## CDA2, Chitin deacetylase 2, Saccharomyces cerevisiae [Q06703]

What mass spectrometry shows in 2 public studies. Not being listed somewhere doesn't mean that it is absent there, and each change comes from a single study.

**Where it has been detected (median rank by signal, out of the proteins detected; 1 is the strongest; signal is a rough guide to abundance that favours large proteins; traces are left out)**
* meiotic cells: #1600 of 2600 (1 study)

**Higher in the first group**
* 10 h vs 0 h in sporulation medium, in diploid SK1 budding yeast cells: 5.7-fold (n=3)

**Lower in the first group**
* ndt80 deletion vs wild type, both at 10 h in sporulation medium, in diploid SK1 budding yeast cells: 7.2-fold (n=3)